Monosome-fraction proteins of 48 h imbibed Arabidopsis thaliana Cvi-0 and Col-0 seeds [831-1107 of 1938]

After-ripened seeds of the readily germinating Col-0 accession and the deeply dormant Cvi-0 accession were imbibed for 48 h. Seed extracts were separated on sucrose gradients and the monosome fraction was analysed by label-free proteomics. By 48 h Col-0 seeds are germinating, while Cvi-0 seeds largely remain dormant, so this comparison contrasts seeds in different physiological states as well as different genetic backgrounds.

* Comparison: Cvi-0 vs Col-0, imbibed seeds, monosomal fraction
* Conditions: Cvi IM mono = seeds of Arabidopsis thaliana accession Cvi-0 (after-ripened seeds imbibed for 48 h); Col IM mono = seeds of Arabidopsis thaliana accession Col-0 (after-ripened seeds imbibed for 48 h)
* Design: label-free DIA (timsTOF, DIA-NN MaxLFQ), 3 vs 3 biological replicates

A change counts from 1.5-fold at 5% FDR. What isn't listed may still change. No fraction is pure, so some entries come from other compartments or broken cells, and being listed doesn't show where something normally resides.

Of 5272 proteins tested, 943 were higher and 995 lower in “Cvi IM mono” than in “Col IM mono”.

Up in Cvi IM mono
gene	protein_name	fold_change	same_direction_in
EXPA15	Expansin-A15	3.2-fold	3/3
At1g35190	2-oxoglutarate (2OG) and Fe(II)-dependent oxygenase superfamily protein	3.2-fold	3/3
CTIMC	Triosephosphate isomerase, cytosolic	3.2-fold	3/3
PGL3	6-phosphogluconolactonase 3, chloroplastic	3.2-fold	3/3
BAM5	Beta-amylase 5	3.2-fold	3/3
HSP17.7	17.7 kDa class II heat shock protein	3.2-fold	3/3
FTIP4/FTIP3	FT-interacting protein 4	3.2-fold	3/3
MXA21.17	Bifunctional inhibitor/lipid-transfer protein/seed storage 2S albumin superfamily protein	3.2-fold	3/3
PAB1	Proteasome subunit alpha type-2-A	3.2-fold	3/3
PER22	Peroxidase 22	3.2-fold	3/3
AAC3	ADP,ATP carrier protein 3, mitochondrial	3.2-fold	3/3
EMB2360	Glutathione reductase, chloroplastic	3.2-fold	3/3
At2g25940	Vacuolar-processing enzyme alpha-isozyme	3.2-fold	3/3
EXLA1	Expansin-like A1	3.2-fold	3/3
RP1/RP2	Pyruvate, phosphate dikinase regulatory protein 1, chloroplastic	3.2-fold	2/2
BGLC3	Glycosyl hydrolase family protein	3.2-fold	3/3
TL29	Thylakoid lumenal 29 kDa protein, chloroplastic	3.2-fold	3/3
BAS1/At5g06290	2-Cys peroxiredoxin BAS1, chloroplastic	3.2-fold	3/3
ALG11	GDP-Man:Man(3)GlcNAc(2)-PP-Dol alpha-1,2-mannosyltransferase	3.2-fold	3/3
DRT102	DNA damage-repair/toleration protein DRT102	3.2-fold	3/3
DL4720W	At4g17370	3.2-fold	3/3
At5g11330	At5g11330	3.1-fold	3/3
VSR1	Vacuolar-sorting receptor 1	3.1-fold	3/3
FAH	Fumarylacetoacetase	3.1-fold	3/3
At4g11040	Probable protein phosphatase 2C 54	3.1-fold	3/3
MLP2	Major latex homologue type2	3.1-fold	3/3
T19K24.17	Molybdenum cofactor sulfurase family protein	3.1-fold	3/3
DAP1	AT5g60160/f15l12_20	3.1-fold	3/3
ERABP1	Auxin-binding protein 1	3.1-fold	3/3
At5g13980	Probable alpha-mannosidase At5g13980	3.1-fold	3/3
KPHMT2	3-methyl-2-oxobutanoate hydroxymethyltransferase 2, mitochondrial	3.1-fold	3/3
CYCLASE1	Cyclase-like protein 1	3.1-fold	3/3
At3g21360	Clavaminate synthase-like protein At3g21360	3.1-fold	3/3
At5g06290	2-Cys peroxiredoxin BAS1-like, chloroplastic	3.1-fold	3/3
At3g19990	E3 ubiquitin-protein ligase	3.1-fold	3/3
CYP98A3	Cytochrome P450 98A3	3.1-fold	3/3
CBSCBS2	SNF1-related protein kinase regulatory subunit gamma-1-like	3.1-fold	3/3
EXL1	Protein EXORDIUM-like 1	3.1-fold	3/3
SYP23/SYP22	Syntaxin-23	3.1-fold	3/3
PPD4	PsbP domain-containing protein 4, chloroplastic	3.1-fold	3/3
At3g03330	AT3g03330/T21P5_25	3.1-fold	3/3
At1g17620	At1g17620/F11A6_23	3.1-fold	2/2
BGLU15	Beta-glucosidase 15	3.1-fold	3/3
DHAD	Dihydroxy-acid dehydratase, chloroplastic	3.1-fold	3/3
TAT	Tyrosine aminotransferase	3.1-fold	3/3
T12C14_70	Heme binding protein	3.1-fold	3/3
At5g22810	GDSL esterase/lipase At5g22810	3.1-fold	3/3
PDIL2-3	Protein disulfide-isomerase 2-3	3.1-fold	3/3
RABB1B	Ras-related protein RABB1b	3.1-fold	3/3
HRD1B	ERAD-associated E3 ubiquitin-protein ligase HRD1B	3.1-fold	3/3
At5g07830	Heparanase-like protein 1	3.1-fold	3/3
ALDH6B2	Methylmalonate-semialdehyde dehydrogenase [acylating], mitochondrial	3.1-fold	3/3
PYD1	Dihydropyrimidine dehydrogenase (NADP(+)), chloroplastic	3-fold	3/3
DNAJ	At2g20560/T13C7.15	3-fold	3/3
ACCT1	Acetyl-CoA acetyltransferase 1	3-fold	3/3
At1g24735	S-adenosyl-L-methionine-dependent methyltransferases superfamily protein	3-fold	3/3
At3g22845	Transmembrane emp24 domain-containing protein p24beta3	3-fold	3/3
At5g07330	At5g07330	3-fold	3/3
At4g31340	AT4G31340 protein	3-fold	3/3
FBA3	Fructose-bisphosphate aldolase 3, chloroplastic	3-fold	3/3
DCI1	Delta(3,5)-Delta(2,4)-dienoyl-CoA isomerase, peroxisomal	3-fold	3/3
PXG5	Probable peroxygenase 5	3-fold	3/3
FLA1	Fasciclin-like arabinogalactan protein 1	3-fold	3/3
At4g19880	Glutathione S-transferase family protein	3-fold	3/3
F27H5_130	Palmitoyl-protein thioesterase 1	3-fold	3/3
At3g61260	Uncharacterized protein At3g61260	3-fold	3/3
PGLP1A/PGLP1B	Phosphoglycolate phosphatase 1A, chloroplastic	3-fold	3/3
SNX1	Sorting nexin 1	3-fold	3/3
MCTP6	Multiple C2 domain and transmembrane region protein 6	3-fold	3/3
NDP1	At5g02130	3-fold	3/3
At1g32060	Phosphoribulokinase, chloroplastic	3-fold	3/3
At2g02400	NAD(P)-binding Rossmann-fold superfamily protein	3-fold	3/3
UAH	Ureidoglycolate hydrolase	3-fold	3/3
At4g00750	Probable methyltransferase PMT15	3-fold	3/3
ETFQO	Electron transfer flavoprotein-ubiquinone oxidoreductase, mitochondrial	3-fold	3/3
LPD1	Dihydrolipoyl dehydrogenase 1, chloroplastic	3-fold	3/3
CXXS1	Thioredoxin-like protein CXXS1	3-fold	3/3
At5g42570	Endoplasmic reticulum transmembrane protein	3-fold	3/3
PAWH1	Tryptophan RNA-binding attenuator protein-like protein	2.9-fold	3/3
HSP70-10	Heat shock 70 kDa protein 10, mitochondrial	2.9-fold	3/3
BAG4	BAG family molecular chaperone regulator 4	2.9-fold	3/3
At1g54290	Protein translation factor SUI1 homolog 2	2.9-fold	3/3
FAB2	Stearoyl-[acyl-carrier-protein] 9-desaturase 7, chloroplastic	2.9-fold	3/3
AKR4C8	Aldo-keto reductase family 4 member C8	2.9-fold	3/3
VHA-a2	V-type proton ATPase subunit a2	2.9-fold	3/3
UGT85A5	UDP-glycosyltransferase 85A5	2.9-fold	3/3
KAO2	Ent-kaurenoic acid oxidase 2	2.9-fold	3/3
UBC4	Ubiquitin-conjugating enzyme E2 4	2.9-fold	3/3
PDC2	Pyruvate decarboxylase 2	2.9-fold	3/3
PBD1/PBD2	Proteasome subunit beta type-2-A	2.9-fold	3/3
GSTU16	Glutathione S-transferase U16	2.9-fold	3/3
F2N1.39-01	Chitinase domain-containing protein 1	2.9-fold	3/3
CLH2	Chlorophyllase-2	2.9-fold	3/3
At4g28100	Uncharacterized GPI-anchored protein At4g28100	2.9-fold	3/3
MOD1	Enoyl-[acyl-carrier-protein] reductase [NADH], chloroplastic	2.9-fold	3/3
F24M12.40	soluble epoxide hydrolase	2.9-fold	3/3
At1g11820	Glucan endo-1,3-beta-glucosidase 1	2.9-fold	3/3
FES1A	Fes1A	2.9-fold	3/3
HSP15.7	15.7 kDa heat shock protein, peroxisomal	2.9-fold	3/3
NLP3	Omega-amidase, chloroplastic	2.9-fold	3/3
CYP18-4	Peptidyl-prolyl cis-trans isomerase CYP18-4	2.9-fold	3/3
PRXIIE	Peroxiredoxin-2E, chloroplastic	2.9-fold	3/3
PLAT1	PLAT domain-containing protein 1	2.9-fold	3/3
TRA2	Aldolase-type TIM barrel family protein	2.9-fold	3/3
At3g15180	ARM repeat superfamily protein	2.9-fold	3/3
LFNR2	Ferredoxin--NADP reductase, leaf isozyme 2, chloroplastic	2.9-fold	3/3
SYT5	Synaptotagmin-5	2.9-fold	3/3
WRKY1	WRKY transcription factor 1	2.9-fold	3/3
MSBP2	Membrane steroid-binding protein 2	2.9-fold	3/3
CNX1	Calnexin homolog 1	2.9-fold	3/3
DL4005W	Dynein light chain	2.9-fold	3/3
PAE1/PAE2	Proteasome subunit alpha type-5-A	2.9-fold	3/3
MRSA2	Peptide methionine sulfoxide reductase A2	2.9-fold	3/3
CYP72A11	Cytochrome P450 72A11	2.9-fold	2/2
DPL1	Sphingosine-1-phosphate lyase	2.9-fold	3/3
GLB1	Nitrogen regulatory protein P-II homolog	2.8-fold	3/3
PFD3	Prefoldin subunit 3	2.8-fold	3/3
At3g59480	Probable fructokinase-4	2.8-fold	3/3
AIG2LC	AIG2-like protein C	2.8-fold	3/3
THI1	Thiamine thiazole synthase, chloroplastic	2.8-fold	3/3
GSTU26	Glutathione S-transferase U26	2.8-fold	3/3
GSTF2/GSTF3	Glutathione S-transferase F2	2.8-fold	3/3
At5g22580	Stress-response A/B barrel domain-containing protein At5g22580	2.8-fold	3/3
GULLO6/GULLO2	Probable L-gulonolactone oxidase 6	2.8-fold	2/2
VTE1	Tocopherol cyclase, chloroplastic	2.8-fold	3/3
F6I1.15	At1g16880	2.8-fold	3/3
ATL6	E3 ubiquitin-protein ligase ATL6	2.8-fold	3/3
UFD1		2.8-fold	3/3
UBP18	Ubiquitin carboxyl-terminal hydrolase 18	2.8-fold	3/3
SEI1	Seipin-1	2.8-fold	3/3
At5g10160	3-hydroxyacyl-[acyl-carrier-protein] dehydratase	2.8-fold	3/3
At1g03210	Phenazine biosynthesis PhzC/PhzF protein	2.8-fold	3/3
YIP4B	Protein YIP4b	2.8-fold	3/3
MLP28	MLP-like protein 28	2.8-fold	3/3
CYS5	Cysteine proteinase inhibitor 5	2.8-fold	3/3
At1g14170	F7A19.25 protein	2.8-fold	3/3
MKP11.4	Endoplasmic reticulum transmembrane protein	2.8-fold	3/3
MQJ2.6	Cinnamoyl-CoA reductase-like protein	2.8-fold	3/3
FPS2	Farnesyl pyrophosphate synthase 2	2.8-fold	3/3

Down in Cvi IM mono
symbol	name	fold_change	same_direction_in
At1g80270	Pentatricopeptide repeat-containing protein At1g80270, mitochondrial	4.5-fold	3/3
At1g23170	Uncharacterized protein	4.5-fold	3/3
RGTA1	Geranylgeranyl transferase type-2 subunit alpha 1	4.5-fold	3/3
At5g08420	KRR1 small subunit processome component	4.5-fold	3/3
RPL35B/RPL35D/RPL35C/…	Large ribosomal subunit protein uL29y	4.5-fold	3/3
UPL1/UPL2	E3 ubiquitin-protein ligase UPL1	4.5-fold	3/3
KIN14E	Kinesin-like protein KIN-14E	4.5-fold	3/3
MFB13.23	Leucine-rich repeat (LRR) family protein	4.5-fold	3/3
PTAC2	Pentatricopeptide repeat-containing protein At1g74850, chloroplastic	4.5-fold	3/3
ATP1	Probable pterin-4-alpha-carbinolamine dehydratase, chloroplastic	4.5-fold	3/3
MLO2	MLO-like protein 2	4.5-fold	3/3
At3g61520	Pentatricopeptide repeat-containing protein At3g61520, mitochondrial	4.5-fold	2/2
At1g30300	At1g30300	4.5-fold	2/2
RPL26A	Large ribosomal subunit protein uL24z	4.5-fold	3/3
RH26	DEAD-box ATP-dependent RNA helicase 26	4.4-fold	3/3
CARB	Carbamoyl phosphate synthase arginine-specific large chain, chloroplastic	4.4-fold	3/3
DRP1C	Phragmoplastin DRP1C	4.4-fold	3/3
At2g37230	Large ribosomal subunit protein mL102 (rPPR5)	4.4-fold	3/3
SDN3	Small RNA degrading nuclease 3	4.4-fold	2/2
CKA4	Casein kinase II subunit alpha-4, chloroplastic	4.4-fold	3/3
UXS4/UXS2	UDP-glucuronic acid decarboxylase 4	4.4-fold	3/3
At4g10140	Transmembrane protein	4.4-fold	2/2
ARP2	Large ribosomal subunit protein uL3y	4.4-fold	2/2
At1g48570	T1N15.19	4.4-fold	3/3
PSA3	Photosystem I assembly factor PSA3, chloroplastic	4.4-fold	3/3
RPS13A/RPS13B	Small ribosomal subunit protein uS15z	4.4-fold	3/3
RNJ	Ribonuclease J	4.4-fold	3/3
At2g34930	Disease resistance family protein / LRR family protein	4.4-fold	2/2
CSI1	Protein CELLULOSE SYNTHASE INTERACTIVE 1	4.4-fold	3/3
FIB2/FIB1	rRNA 2'-O-methyltransferase fibrillarin 2	4.3-fold	3/3
RPS26C	Small ribosomal subunit protein eS26x	4.3-fold	3/3
At4g05400	At4g05400	4.3-fold	3/3
PCP1	WD repeat protein	4.3-fold	3/3
CRWN4	Protein CROWDED NUCLEI 4	4.3-fold	3/3
AK1	Aspartokinase 1, chloroplastic	4.3-fold	3/3
CATHB3	Cathepsin B-like protease 3	4.3-fold	3/3
RFC1	Replication factor C subunit 1	4.3-fold	3/3
ATR2	NADPH--cytochrome P450 reductase 2	4.3-fold	3/3
TOZ	Protein TORMOZ EMBRYO DEFECTIVE	4.3-fold	3/3
APF2	Aspartyl protease family protein 2	4.3-fold	3/3
At1g74260	Probable phosphoribosylformylglycinamidine synthase, chloroplastic/mitochondrial	4.3-fold	3/3
EMB2738	GTPase Der	4.3-fold	2/2
PTAC14	Protein PLASTID TRANSCRIPTIONALLY ACTIVE 14	4.3-fold	3/3
GLO5/GLO1/GLO2	Glycolate oxidase 3	4.2-fold	3/3
RPL18	Large ribosomal subunit protein uL18c	4.2-fold	3/3
ARI7	Probable E3 ubiquitin-protein ligase ARI7	4.2-fold	2/2
UXS1	UDP-glucuronic acid decarboxylase 1	4.2-fold	3/3
SWI3D	SWI/SNF complex subunit SWI3D	4.2-fold	2/2
RD21C	Probable cysteine protease RD21C	4.2-fold	2/2
At2g47780	REF/SRPP-like protein At2g47780	4.2-fold	3/3
CYTB5-B	Cytochrome b5 isoform B	4.2-fold	3/3
FFC	Signal recognition particle subunit SRP54, chloroplastic	4.2-fold	3/3
TUBB1/TUBB4/TUBB5/…	Tubulin beta-1 chain	4.2-fold	3/3
EMB2785	Elongation factor family protein	4.2-fold	3/3
APUM24	Pumilio homolog 24	4.2-fold	3/3
RPL17A	Large ribosomal subunit protein uL22z	4.1-fold	3/3
ENP1	Bystin	4.1-fold	3/3
SAD2	Importin beta-like SAD2	4.1-fold	3/3
RPS5A	Small ribosomal subunit protein uS7z	4.1-fold	3/3
At3g19120	AT3g19120/MVI11_3	4.1-fold	2/2
RPL3B	Large ribosomal subunit protein uL3m	4.1-fold	3/3
PPC3	Phosphoenolpyruvate carboxylase 3	4.1-fold	3/3
ATEH2	Calcium-binding EF hand family protein	4.1-fold	3/3
At3g03920	Putative H/ACA ribonucleoprotein complex subunit 1-like protein 1	4.1-fold	3/3
RPL8A/RPL8C	Large ribosomal subunit protein uL2z	4-fold	3/3
RPL4	Large ribosomal subunit protein uL4c	4-fold	3/3
LFR	Armadillo repeat-containing protein LFR	4-fold	2/2
At1g78040	Allergen, putative	4-fold	3/3
At5g47190/At4g17560	Large ribosomal subunit protein bL19cy	4-fold	3/3
RPS28C	Small ribosomal subunit protein eS28x	4-fold	3/3
At4g02470	AAA-type ATPase family protein	4-fold	3/3
SCPL24	Serine carboxypeptidase 24	4-fold	3/3
At5g18460	At5g18460	4-fold	2/2
THRRS	Threonine--tRNA ligase, mitochondrial 1	4-fold	3/3
At5g46420	16S rRNA processing protein RimM family	4-fold	2/2
NOP5-2	Probable nucleolar protein 5-2	4-fold	3/3
APX3	L-ascorbate peroxidase 3	4-fold	3/3
PUB43	U-box domain-containing protein 43	4-fold	2/2
NRPB5A	DNA-directed RNA polymerases II and IV subunit 5A	4-fold	3/3
SCPL29	Serine carboxypeptidase-like 29	3.9-fold	3/3
IAR4	Pyruvate dehydrogenase E1 component subunit alpha-2, mitochondrial	3.9-fold	3/3
TOP1A/TOP1B	DNA topoisomerase 1 alpha	3.9-fold	2/2
ATS3A	Embryo-specific protein ATS3A	3.9-fold	3/3
PNM1	Small ribosomal subunit protein mL104 (rPPR9)	3.9-fold	2/2
TML	At5g57460	3.9-fold	3/3
RPL10AB	Large ribosomal subunit protein uL1y	3.9-fold	3/3
At1g44770	At1g44770	3.9-fold	2/2
ATALBA2	Alba DNA/RNA-binding protein	3.9-fold	3/3
LON2	Lon protease homolog 2, peroxisomal	3.9-fold	3/3
KINUB	Kinesin-like protein KIN-UB	3.9-fold	2/2
QUA2	Probable pectin methyltransferase QUA2	3.9-fold	3/3
IMB4	ARM repeat superfamily protein	3.9-fold	3/3
At1g14710	Hydroxyproline-rich glycoprotein family protein	3.8-fold	3/3
RPL13AA	Large ribosomal subunit protein uL13z	3.8-fold	3/3
FKGP	Bifunctional fucokinase/GDP-fucose pyrophosphorylase	3.8-fold	3/3
At1g67650	Signal recognition particle subunit SRP72	3.8-fold	3/3
ACT2/ACT8	Actin-2	3.8-fold	3/3
BTAF1	TATA-binding protein-associated factor BTAF1	3.8-fold	2/2
PGM1	2,3-bisphosphoglycerate-independent phosphoglycerate mutase 1	3.8-fold	3/3
DEGP9	Protease Do-like 9	3.8-fold	3/3
MBB18.19	Translation initiation factor eIF2B subunit delta	3.8-fold	3/3
MOR1	Protein MOR1	3.8-fold	3/3
RPS3A	Small ribosomal subunit protein uS3z	3.8-fold	3/3
SPT6	Transcription elongation factor SPT6 homolog	3.8-fold	3/3
CAMTA3	Calmodulin-binding transcription activator 3	3.8-fold	3/3
At3g21540	Transducin family protein / WD-40 repeat family protein	3.8-fold	3/3
RPL35AB	Large ribosomal subunit protein eL33z	3.8-fold	2/2
rpl14	Large ribosomal subunit protein uL14c	3.8-fold	3/3
At3g02060	ATP-dependent DNA helicase At3g02060, chloroplastic	3.8-fold	2/2
ISPG	4-hydroxy-3-methylbut-2-en-1-yl diphosphate synthase (ferredoxin), chloroplastic	3.8-fold	3/3
PER42	Peroxidase 42	3.8-fold	3/3
NF-YB11	DNA polymerase II subunit B4	3.8-fold	3/3
GSA2	Glutamate-1-semialdehyde 2,1-aminomutase 2, chloroplastic	3.8-fold	2/2
GMD1	GDP-mannose 4,6 dehydratase 1	3.8-fold	3/3
CYTC-1/CYTC-2	Cytochrome c-1	3.7-fold	3/3
RPS12A	Small ribosomal subunit protein eS12z	3.7-fold	3/3
MS3	5-methyltetrahydropteroyltriglutamate--homocysteine methyltransferase 3, chloroplastic	3.7-fold	3/3
PCS1	Glutathione gamma-glutamylcysteinyltransferase 1	3.7-fold	3/3
CP31B	RNA-binding protein CP31B, chloroplastic	3.7-fold	2/2
RPS19A	Small ribosomal subunit protein eS19z	3.7-fold	3/3
MED27	Mediator of RNA polymerase II transcription subunit 27	3.7-fold	3/3
ABCG11	ABC transporter G family member 11	3.7-fold	3/3
VPS41	Vacuolar protein sorting-associated protein 41 homolog	3.7-fold	3/3
PNP1	Polyribonucleotide nucleotidyltransferase 1, chloroplastic	3.7-fold	3/3
RPS16B	Small ribosomal subunit protein uS9y	3.7-fold	3/3
At2g21440	Expressed protein	3.7-fold	2/2
DRP2A	Dynamin-2A	3.7-fold	3/3
RPS14B	Small ribosomal subunit protein uS11y	3.7-fold	3/3
GMT1	Glycosylinositol phosphorylceramide mannosyl transferase 1	3.7-fold	3/3
TASH3	SH3 domain-containing protein	3.7-fold	3/3
GATB	Glutamyl-tRNA(Gln) amidotransferase subunit B, chloroplastic/mitochondrial	3.7-fold	3/3
COR47	Dehydrin COR47	3.6-fold	3/3
SPI	Protein SPIRRIG	3.6-fold	3/3
At1g10490	RNA cytidine acetyltransferase 1	3.6-fold	3/3
RH32	DEAD-box ATP-dependent RNA helicase 32	3.6-fold	3/3
At1g60070	AP-1 complex subunit gamma-2	3.6-fold	3/3
At4g28450	DDB1- and CUL4-associated factor 13	3.6-fold	2/2
NRPB7	DNA-directed RNA polymerase II subunit 7	3.6-fold	3/3